MGAL_10B079349, Heterogeneous nuclear ribonucleoprotein F/H, Mytilus galloprovincialis [A0A8B6DV60]

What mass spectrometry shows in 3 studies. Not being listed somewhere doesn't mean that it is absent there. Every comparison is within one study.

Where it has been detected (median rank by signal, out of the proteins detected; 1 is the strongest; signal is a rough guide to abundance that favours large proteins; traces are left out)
- gill	#650 of 3600 (1 study)
- hemocytes	#520 of 1100 (1 study)
- oocytes	#1400 of 2700 (1 study)